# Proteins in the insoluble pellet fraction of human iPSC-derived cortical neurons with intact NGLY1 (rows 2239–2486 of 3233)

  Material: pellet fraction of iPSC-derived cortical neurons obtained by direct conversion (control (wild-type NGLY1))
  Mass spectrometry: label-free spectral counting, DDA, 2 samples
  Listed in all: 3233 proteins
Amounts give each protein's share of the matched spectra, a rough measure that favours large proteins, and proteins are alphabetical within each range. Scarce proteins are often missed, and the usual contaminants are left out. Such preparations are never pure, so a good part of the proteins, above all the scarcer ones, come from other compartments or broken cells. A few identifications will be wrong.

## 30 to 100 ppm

| gene | protein id | protein | usual location |
| --- | --- | --- | --- |
| ABI1 | Q8IZP0 | Abl interactor 1 | cytoplasm and nucleus |
| ABR | Q12979 | Active breakpoint cluster region-related protein | cell projection and dendritic spine |
| ACOT8 | O14734 | Acyl-coenzyme A thioesterase 8 | peroxisome |
| ACSS3 | Q9H6R3 | Acyl-CoA synthetase short-chain family member 3, mitochondrial | mitochondrion |
| ADGRG1 | Q9Y653 | Adhesion G-protein coupled receptor G1 | cell membrane and secreted |
| ADNP | Q9H2P0 | Activity-dependent neuroprotector homeobox protein | nucleus and chromosome |
| AKR1C2 | P52895 | Aldo-keto reductase family 1 member C2 | cytoplasm and cytosol |
| ALCAM | Q13740 | CD166 antigen | cell membrane and cell projection |
| ALG1 | Q9BT22 | Chitobiosyldiphosphodolichol beta-mannosyltransferase | endoplasmic reticulum |
| ALG5 | Q9Y673 | Dolichyl-phosphate beta-glucosyltransferase | endoplasmic reticulum |
| ANXA11 | P50995 | Annexin A11 | cytoplasm and melanosome |
| AP1B1 | Q10567 | AP-1 complex subunit beta-1 | Golgi and cytoplasmic vesicle |
| AP3B1 | O00203 | AP-3 complex subunit beta-1 | cytoplasmic vesicle and clathrin-coated vesicle membrane |
| ARL6IP1 | Q15041 | ADP-ribosylation factor-like protein 6-interacting protein 1 | endomembrane system and endoplasmic reticulum |
| ARMC1 | Q9NVT9 | Armadillo repeat-containing protein 1 | cytoplasm and mitochondrion |
| ARMCX1 | Q9P291 | Armadillo repeat-containing X-linked protein 1 | mitochondrion |
| ARPC5L | Q9BPX5 | Actin-related protein 2/3 complex subunit 5-like protein | cytoplasm and cytoskeleton |
| ARRB1 | P49407 | Beta-arrestin-1 | cytoplasm and nucleus |
| ATAD2B | Q9ULI0 | ATPase family AAA domain-containing protein 2B | nucleus |
| ATP5F1D | P30049 | ATP synthase F(1) complex subunit delta, mitochondrial | mitochondrion |
| ATP5MF | P56134 | ATP synthase F(0) complex subunit f, mitochondrial | mitochondrion |
| ATP6AP1 | Q15904 | V-type proton ATPase subunit S1 | endoplasmic reticulum and cytoplasmic vesicle |
| ATP6V0C | P27449 | V-type proton ATPase 16 kDa proteolipid subunit c | cytoplasmic vesicle and clathrin-coated vesicle membrane |
| BABAM2 | Q9NXR7 | BRISC and BRCA1-A complex member 2 | cytoplasm and nucleus |
| BCCIP | Q9P287 | BRCA2 and CDKN1A-interacting protein | nucleus and cytoplasm |
| BPNT2 | Q9NX62 | Golgi-resident adenosine 3',5'-bisphosphate 3'-phosphatase | Golgi |
| BRK1 | Q8WUW1 | Protein BRICK1 | cytoplasm and cytoskeleton |
| BSCL2 | Q96G97 | Seipin | endoplasmic reticulum and lipid droplet |
| BUD31 | P41223 | Protein BUD31 homolog | nucleus |
| C12orf57 | Q99622 | Protein C10 | cytoplasm |
| CAP2 | P40123 | Adenylyl cyclase-associated protein 2 | cell membrane |
| CAPRIN1 | Q14444 | Caprin-1 | cytoplasm and cytoplasmic ribonucleoprotein granule |
| CCNY | Q8ND76 | Cyclin-Y | cell membrane and nucleus |
| CHLSN | Q9BRJ6 | Protein cholesin | secreted |
| CHMP1A | Q9HD42 | Charged multivesicular body protein 1a | cytoplasm and endosome membrane |
| CHMP1B | Q7LBR1 | Charged multivesicular body protein 1b | cytoplasm and cytosol |
| CHMP2A | O43633 | Charged multivesicular body protein 2a | late endosome membrane and nucleus |
| CHTOP | Q9Y3Y2 | Chromatin target of PRMT1 protein | nucleus and nucleolus |
| CIAO2B | Q9Y3D0 | Cytosolic iron-sulfur assembly component 2B | nucleus and cytoplasm |
| CILP2 | Q8IUL8 | Cartilage intermediate layer protein 2 | secreted and extracellular space |
| CLCN6 | P51797 | H(+)/Cl(-) exchange transporter 6 | late endosome membrane |
| CLNS1A | P54105 | Methylosome subunit pICln | cytoplasm and cytosol |
| CNN3 | Q15417 | Calponin-3 |  |
| COG3 | Q96JB2 | Conserved oligomeric Golgi complex subunit 3 | Golgi |
| COG4 | Q9H9E3 | Conserved oligomeric Golgi complex subunit 4 | cytoplasm and cytosol |
| COL26A1 | Q96A83 | Collagen alpha-1(XXVI) chain | secreted and extracellular space |
| COX6B1 | P14854 | Cytochrome c oxidase subunit 6B1 | mitochondrion |
| CPEB4 | Q17RY0 | Cytoplasmic polyadenylation element-binding protein 4 | cytoplasm and cell projection |
| CPSF1 | Q10570 | Cleavage and polyadenylation specificity factor subunit 1 | nucleus and nucleoplasm |
| CPSF3 | Q9UKF6 | Cleavage and polyadenylation specificity factor subunit 3 | nucleus |
| CRELD1 | Q96HD1 | Protein disulfide isomerase CRELD1 | membrane |
| CRKL | P46109 | Crk-like protein |  |
| CTCF | P49711 | Transcriptional repressor CTCF | nucleus and nucleoplasm |
| CTR9 | Q6PD62 | RNA polymerase-associated protein CTR9 homolog | nucleus |
| CTTNBP2NL | Q9P2B4 | CTTNBP2 N-terminal-like protein | cell projection and lamellipodium |
| DAAM1 | Q9Y4D1 | Disheveled-associated activator of morphogenesis 1 | cytoplasm and cytoskeleton |
| DDX27 | Q96GQ7 | Probable ATP-dependent RNA helicase DDX27 | nucleus and nucleolus |
| DDX50 | Q9BQ39 | ATP-dependent RNA helicase DDX50 | nucleus and nucleolus |
| DENR | O43583 | Density-regulated protein | cytoplasm |
| DICER1 | Q9UPY3 | Endoribonuclease Dicer | cytoplasm and perinuclear region |
| DNAJC6 | O75061 | Auxilin | cytoplasmic vesicle and clathrin-coated vesicle |
| DNMT1 | P26358 | DNA (cytosine-5)-methyltransferase 1 | nucleus |
| DOHH | Q9BU89 | Deoxyhypusine hydroxylase |  |
| DTX3 | Q8N9I9 | Probable E3 ubiquitin-protein ligase DTX3 | cytoplasm |
| EARS2 | Q5JPH6 | Nondiscriminating glutamyl-tRNA synthetase EARS2, mitochondrial | mitochondrion |
| EDC3 | Q96F86 | Enhancer of mRNA-decapping protein 3 | cytoplasm and p-body |
| EFL1 | Q7Z2Z2 | Elongation factor-like GTPase 1 |  |
| EIF3K | Q9UBQ5 | Eukaryotic translation initiation factor 3 subunit K | nucleus and cytoplasm |
| ELP1 | O95163 | Elongator complex protein 1 | cytoplasm and nucleus |
| EPHB2 | P29323 | Ephrin type-B receptor 2 | cell membrane and cell projection |
| EXOSC5 | Q9NQT4 | Exosome complex component RRP46 | nucleus and nucleolus |
| FAM162A | Q96A26 | Protein FAM162A | mitochondrion |
| FARS2 | O95363 | Phenylalanine--tRNA ligase, mitochondrial | mitochondrion |
| FBXO44 | Q9H4M3 | F-box only protein 44 |  |
| FIS1 | Q9Y3D6 | Mitochondrial fission 1 protein | mitochondrion and peroxisome |
| FYTTD1 | Q96QD9 | UAP56-interacting factor | nucleus and nucleoplasm |
| GABARAPL2 | P60520 | Gamma-aminobutyric acid receptor-associated protein-like 2 | cytoplasmic vesicle and autophagosome |
| GALNT2 | Q10471 | Polypeptide N-acetylgalactosaminyltransferase 2 | Golgi and secreted |
| GAR1 | Q9NY12 | H/ACA ribonucleoprotein complex subunit 1 | nucleus and nucleolus |
| GBE1 | Q04446 | 1,4-alpha-glucan-branching enzyme |  |
| GGPS1 | O95749 | Geranylgeranyl pyrophosphate synthase | cytoplasm and perinuclear region |
| GLIPR2 | Q9H4G4 | Golgi-associated plant pathogenesis-related protein 1 | Golgi |
| GLRX | P35754 | Glutaredoxin-1 | cytoplasm |
| GOLIM4 | O00461 | Golgi integral membrane protein 4 | Golgi and endosome membrane |
| GOPC | Q9HD26 | Golgi-associated PDZ and coiled-coil motif-containing protein | cytoplasm and Golgi |
| GPAA1 | O43292 | GPI-anchor transamidase component GPAA1 | endoplasmic reticulum |
| GPD1L | Q8N335 | Glycerol-3-phosphate dehydrogenase 1-like protein | cytoplasm |
| GPR50 | Q13585 | Melatonin-related receptor | cell membrane and postsynaptic density |
| GSPT2 | Q8IYD1 | Eukaryotic peptide chain release factor GTP-binding subunit ERF3B | cytoplasm |
| GSTT2B | P0CG30 | Glutathione S-transferase theta-2B | cytoplasm and cytosol |
| GTPBP6 | O43824 | Putative GTP-binding protein 6 |  |
| HECTD1 | Q9ULT8 | E3 ubiquitin-protein ligase HECTD1 |  |
| IGFBPL1 | Q8WX77 | Insulin-like growth factor-binding protein-like 1 | secreted |
| IK | Q13123 | Protein Red | nucleus and nucleoplasm |
| IKBIP | Q70UQ0 | Inhibitor of nuclear factor kappa-B kinase-interacting protein | endoplasmic reticulum |
| ISYNA1 | Q9NPH2 | Inositol-3-phosphate synthase 1 | cytoplasm |
| KDM3B | Q7LBC6 | Lysine-specific demethylase 3B | nucleus |
| KIAA0513 | O60268 | Uncharacterized protein KIAA0513 | cytoplasm |
| KPNA3 | O00505 | Importin subunit alpha-4 | cytoplasm and nucleus |
| LACTB | P83111 | Serine beta-lactamase-like protein LACTB, mitochondrial | mitochondrion |
| LBR | Q14739 | Delta(14)-sterol reductase LBR | nucleus and endoplasmic reticulum |
| LDLR | P01130 | Low-density lipoprotein receptor | cell membrane and membrane |
| LSM2 | Q9Y333 | U6 snRNA-associated Sm-like protein LSm2 | nucleus |
| LSM6 | P62312 | U6 snRNA-associated Sm-like protein LSm6 | cytoplasm and nucleus |
| LYPLAL1 | Q5VWZ2 | Lysophospholipase-like protein 1 | cytoplasm and cytosol |
| M6PR | P20645 | Cation-dependent mannose-6-phosphate receptor | lysosome |
| MAP1LC3A | Q9H492 | Microtubule-associated protein 1 light chain 3 alpha | cytoplasmic vesicle and autophagosome membrane |
| MAP2K7 | O14733 | Dual specificity mitogen-activated protein kinase kinase 7 | nucleus and cytoplasm |
| MAP7D1 | Q3KQU3 | MAP7 domain-containing protein 1 | cytoplasm and cytoskeleton |
| MARCKSL1 | P49006 | MARCKS-related protein | cytoplasm and cytoskeleton |
| MBLAC2 | Q68D91 | Acyl-coenzyme A thioesterase MBLAC2 | endoplasmic reticulum and cell membrane |
| ME3 | Q16798 | NADP-dependent malic enzyme, mitochondrial | mitochondrion |
| MECR | Q9BV79 | Enoyl-[acyl-carrier-protein] reductase, mitochondrial | mitochondrion and cytoplasm |
| MEX3A | A1L020 | RNA-binding protein MEX3A | cytoplasm and nucleus |
| MMGT1 | Q8N4V1 | ER membrane protein complex subunit 5 | endoplasmic reticulum and Golgi |
| MPC2 | O95563 | Mitochondrial pyruvate carrier 2 | mitochondrion |
| MRPL14 | Q6P1L8 | Large ribosomal subunit protein uL14m | mitochondrion |
| MRPL21 | Q7Z2W9 | Large ribosomal subunit protein bL21m | mitochondrion |
| MRPL43 | Q8N983 | Large ribosomal subunit protein mL43 | mitochondrion |
| MRPL48 | Q96GC5 | Large ribosomal subunit protein mL48 | mitochondrion |
| MRPL53 | Q96EL3 | Large ribosomal subunit protein mL53 | mitochondrion |
| MRPL58 | Q14197 | Large ribosomal subunit protein mL62 | mitochondrion |
| MRPS18A | Q9NVS2 | Large ribosomal subunit protein mL66 | mitochondrion |
| MRPS18C | Q9Y3D5 | Small ribosomal subunit protein bS18m | mitochondrion |
| MRPS28 | Q9Y2Q9 | Small ribosomal subunit protein bS1m | mitochondrion |
| MTMR1 | Q13613 | Phosphatidylinositol-3-phosphate phosphatase MTMR1 | cell membrane and cytoplasm |
| MTMR9 | Q96QG7 | Myotubularin-related protein 9 | cytoplasm and cell projection |
| MVB12B | Q9H7P6 | Multivesicular body subunit 12B | endosome and late endosome membrane |
| NCSTN | Q92542 | Nicastrin | membrane and cytoplasmic vesicle membrane |
| NDC1 | Q9BTX1 | Nucleoporin NDC1 | nucleus and nuclear pore complex |
| NDUFA4 | O00483 | Cytochrome c oxidase subunit NDUFA4 | mitochondrion |
| NDUFB5 | O43674 | NADH dehydrogenase [ubiquinone] 1 beta subcomplex subunit 5, mitochondrial | mitochondrion |
| NDUFB6 | O95139 | NADH dehydrogenase [ubiquinone] 1 beta subcomplex subunit 6 | mitochondrion |
| NEMF | O60524 | Ribosome quality control complex subunit NEMF | cytoplasm and cytosol |
| NOSIP | Q9Y314 | Nitric oxide synthase-interacting protein | cytoplasm and nucleus |
| NUP35 | Q8NFH5 | Nucleoporin NUP35 | nucleus and nuclear pore complex |
| ONECUT3 | O60422 | One cut domain family member 3 | nucleus |
| OTC | P00480 | Ornithine transcarbamylase, mitochondrial | mitochondrion |
| PAK1 | Q13153 | Serine/threonine-protein kinase PAK 1 | cytoplasm and cell junction |
| PCDHB2 | Q9Y5E7 | Protocadherin beta-2 | cell membrane |
| PEX14 | O75381 | Peroxisomal membrane protein PEX14 | peroxisome |
| PFDN2 | Q9UHV9 | Prefoldin subunit 2 | nucleus and cytoplasm |
| PGAP1 | Q75T13 | GPI inositol-deacylase | endoplasmic reticulum |
| PLCD1 | P51178 | 1-phosphatidylinositol 4,5-bisphosphate phosphodiesterase delta-1 |  |
| PLGRKT | Q9HBL7 | Plasminogen receptor (KT) | cell membrane |
| PLXNA3 | P51805 | Plexin-A3 | cell membrane |
| PNPLA4 | P41247 | Patatin-like phospholipase domain-containing protein 4 | mitochondrion |
| POLD1 | P28340 | DNA polymerase delta catalytic subunit | nucleus |
| POLR1C | O15160 | DNA-directed RNA polymerases I and III subunit RPAC1 | nucleus and nucleolus |
| POLR2C | P19387 | DNA-directed RNA polymerase II subunit RPB3 | nucleus |
| POLR2H | P52434 | DNA-directed RNA polymerases I, II, and III subunit RPABC3 | nucleus and nucleolus |
| PPM1L | Q5SGD2 | Protein phosphatase 1L | membrane |
| PPP3CB | P16298 | Serine/threonine-protein phosphatase 2B catalytic subunit beta isoform | cytoplasm |
| PPP4R3A | Q6IN85 | Serine/threonine-protein phosphatase 4 regulatory subunit 3A | cytoplasm and cytoskeleton |
| PRXL2B | Q8TBF2 | Prostamide/prostaglandin F synthase | cytoplasm and cytosol |
| PSMA2 | P25787 | Proteasome subunit alpha type-2 | cytoplasm and nucleus |
| PSPH | P78330 | Phosphoserine phosphatase | cytoplasm and cytosol |
| PTBP2 | Q9UKA9 | Polypyrimidine tract-binding protein 2 | nucleus |
| PTP4A1 | Q93096 | Protein tyrosine phosphatase type IVA 1 | cell membrane and early endosome |
| PTPA | Q15257 | Serine/threonine-protein phosphatase 2A activator | cytoplasm and nucleus |
| PTRHD1 | Q6GMV3 | Putative peptidyl-tRNA hydrolase PTRHD1 |  |
| PUF60 | Q9UHX1 | Poly(U)-binding-splicing factor PUF60 | nucleus |
| PWP2 | Q15269 | Periodic tryptophan protein 2 homolog | nucleus and nucleolus |
| PXN | P49023 | Paxillin | cytoplasm and cytoskeleton |
| QSOX2 | Q6ZRP7 | Sulfhydryl oxidase 2 | membrane and secreted |
| RAB22A | Q9UL26 | Ras-related protein Rab-22A | endosome membrane and cell membrane |
| RAB3B | P20337 | Ras-related protein Rab-3B | cell membrane and Golgi |
| RALGAPB | Q86X10 | Ral GTPase-activating protein subunit beta |  |
| RFK | Q969G6 | Riboflavin kinase | cytoplasm |
| RNMT | O43148 | mRNA cap guanine-N(7) methyltransferase | nucleus |
| ROCK2 | O75116 | Rho-associated protein kinase 2 | cytoplasm and cell membrane |
| RPL29 | P47914 | Large ribosomal subunit protein eL29 | cytoplasm |
| RPLP1 | P05386 | Large ribosomal subunit protein P1 |  |
| RPS21 | P63220 | Small ribosomal subunit protein eS21 | cytoplasm and cytosol |
| RTN4IP1 | Q8WWV3 | NAD(P)H oxidoreductase RTN4IP1, mitochondrial | mitochondrion |
| SAR1B | Q9Y6B6 | Small COPII coat GTPase SAR1B | endoplasmic reticulum and Golgi |
| SCAF4 | O95104 | SR-related and CTD-associated factor 4 | nucleus |
| SCAMP1 | O15126 | Secretory carrier-associated membrane protein 1 | Golgi and recycling endosome membrane |
| SCO1 | O75880 | Protein SCO1 homolog, mitochondrial | mitochondrion |
| SEC16A | O15027 | Protein transport protein Sec16A | endoplasmic reticulum and Golgi |
| SEMA3D | O95025 | Semaphorin-3D | secreted |
| SENP3 | Q9H4L4 | Sentrin-specific protease 3 | nucleus and nucleolus |
| SH3BGRL3 | Q9H299 | SH3 domain-binding glutamic acid-rich-like protein 3 | cytoplasm and cytosol |
| SLC12A2 | P55011 | Solute carrier family 12 member 2 | basolateral cell membrane |
| SLC30A9 | Q6PML9 | Proton-coupled zinc antiporter SLC30A9, mitochondrial | mitochondrion and nucleus |
| SLC7A1 | P30825 | High affinity cationic amino acid transporter 1 | cell membrane |
| SMARCB1 | Q12824 | SWI/SNF-related matrix-associated actin-dependent regulator of chromatin subfamily B member 1 | nucleus |
| SMARCD1 | Q96GM5 | SWI/SNF-related matrix-associated actin-dependent regulator of chromatin subfamily D member 1 | nucleus |
| SNRPF | P62306 | Small nuclear ribonucleoprotein F | cytoplasm and cytosol |
| SNX18 | Q96RF0 | Sorting nexin-18 | endomembrane system and endosome membrane |
| SOD2 | P04179 | Superoxide dismutase [Mn], mitochondrial | mitochondrion |
| SPCS1 | Q9Y6A9 | Signal peptidase complex subunit 1 | endoplasmic reticulum |
| SPCS3 | P61009 | Signal peptidase complex subunit 3 | endoplasmic reticulum |
| SPG7 | Q9UQ90 | Mitochondrial inner membrane m-AAA protease component paraplegin | mitochondrion |
| SPR | P35270 | Sepiapterin reductase | cytoplasm |
| SPTLC2 | O15270 | Serine palmitoyltransferase 2 | endoplasmic reticulum |
| SQLE | Q14534 | Squalene monooxygenase | microsome membrane and endoplasmic reticulum |
| SQSTM1 | Q13501 | Sequestosome-1 | cytoplasmic vesicle and autophagosome |
| SRSF11 | Q05519 | Serine/arginine-rich splicing factor 11 | nucleus |
| STAM | Q92783 | Signal transducing adapter molecule 1 | cytoplasm and early endosome membrane |
| STK4 | Q13043 | Serine/threonine-protein kinase 4 | cytoplasm and nucleus |
| STON2 | Q8WXE9 | Stonin-2 | cytoplasm and membrane |
| STX1A | Q16623 | Syntaxin-1A | cytoplasmic vesicle and secretory vesicle |
| STX5 | Q13190 | Syntaxin-5 | endoplasmic reticulum and Golgi |
| STX7 | O15400 | Syntaxin-7 | early endosome membrane |
| TAGLN | Q01995 | Transgelin | cytoplasm |
| TAOK1 | Q7L7X3 | Serine/threonine-protein kinase TAO1 | cytoplasm |
| TBC1D13 | Q9NVG8 | TBC1 domain family member 13 | membrane and cytoplasm |
| TBCA | O75347 | Tubulin-specific chaperone A | cytoplasm and cytoskeleton |
| TBCEL | Q5QJ74 | Tubulin-specific chaperone cofactor E-like protein | cytoplasm and cytoskeleton |
| TBPL1 | P62380 | TATA box-binding protein-like 1 | cytoplasm and nucleus |
| TDRKH | Q9Y2W6 | Tudor and KH domain-containing protein | cytoplasm and mitochondrion |
| THBS3 | P49746 | Thrombospondin-3 |  |
| THEM6 | Q8WUY1 | Protein THEM6 | secreted |
| THOC6 | Q86W42 | THO complex subunit 6 | nucleus |
| TIMM10 | P62072 | Mitochondrial import inner membrane translocase subunit Tim10 | mitochondrion |
| TIMM23 | O14925 | Mitochondrial import inner membrane translocase subunit Tim23 | mitochondrion |
| TIMM9 | Q9Y5J7 | Mitochondrial import inner membrane translocase subunit Tim9 | mitochondrion |
| TMEM201 | Q5SNT2 | Transmembrane protein 201 | nucleus and cytoplasm |
| TMEM209 | Q96SK2 | Transmembrane protein 209 | membrane and nucleus |
| TMEM214 | Q6NUQ4 | Transmembrane protein 214 | endoplasmic reticulum |
| TMEM41B | Q5BJD5 | Transmembrane protein 41B | endoplasmic reticulum and endomembrane system |
| TOMM7 | Q9P0U1 | Mitochondrial import receptor subunit TOM7 homolog | mitochondrion |
| TOR1AIP2 | Q8NFQ8 | Torsin-1A-interacting protein 2 | endoplasmic reticulum and nucleus |
| TP53RK | Q96S44 | EKC/KEOPS complex subunit TP53RK | cytoplasm and nucleus |
| TPPP3 | Q9BW30 | Tubulin polymerization-promoting protein family member 3 | cytoplasm and cytoskeleton |
| TRAPPC3 | O43617 | Trafficking protein particle complex subunit 3 | Golgi and endoplasmic reticulum |
| TRAPPC5 | Q8IUR0 | Trafficking protein particle complex subunit 5 | Golgi and endoplasmic reticulum |
| TRAPPC8 | Q9Y2L5 | Trafficking protein particle complex subunit 8 | Golgi |
| TRMT61A | Q96FX7 | tRNA (adenine(58)-N(1))-methyltransferase catalytic subunit TRMT61A | nucleus |
| TRRAP | Q9Y4A5 | Transformation/transcription domain-associated protein | nucleus |
| TSR1 | Q2NL82 | Pre-rRNA-processing protein TSR1 homolog | nucleus and nucleolus |
| TTC9C | Q8N5M4 | Tetratricopeptide repeat protein 9C |  |
| TTYH3 | Q9C0H2 | Protein tweety homolog 3 | cell membrane |
| TUBGCP3 | Q96CW5 | Gamma-tubulin complex component 3 | cytoplasm and cytoskeleton |
| TWF1 | Q12792 | Twinfilin-1 | cytoplasm and cytoskeleton |
| TXNDC5 | Q8NBS9 | Thioredoxin domain-containing protein 5 | endoplasmic reticulum |
| UBE2Z | Q9H832 | Ubiquitin-conjugating enzyme E2 Z | cytoplasm and nucleus |
| UQCC1 | Q9NVA1 | Ubiquinol-cytochrome c reductase complex assembly factor 1 | mitochondrion and cytoplasmic vesicle |
| UQCR10 | Q9UDW1 | Cytochrome b-c1 complex subunit 9 | mitochondrion |
| UQCRQ | O14949 | Cytochrome b-c1 complex subunit 8 | mitochondrion |
| USP15 | Q9Y4E8 | Ubiquitin carboxyl-terminal hydrolase 15 | cytoplasm and nucleus |
| VANGL2 | Q9ULK5 | Vang-like protein 2 | cell membrane |
| VPS41 | P49754 | Vacuolar protein sorting-associated protein 41 homolog | endosome membrane and late endosome membrane |
| VPS51 | Q9UID3 | Vacuolar protein sorting-associated protein 51 homolog | Golgi and recycling endosome |
| WASL | O00401 | Actin nucleation-promoting factor WASL | cytoplasm and cytoskeleton |
| WDR36 | Q8NI36 | WD repeat-containing protein 36 | nucleus and nucleolus |
| WDR5 | P61964 | WD repeat-containing protein 5 | nucleus |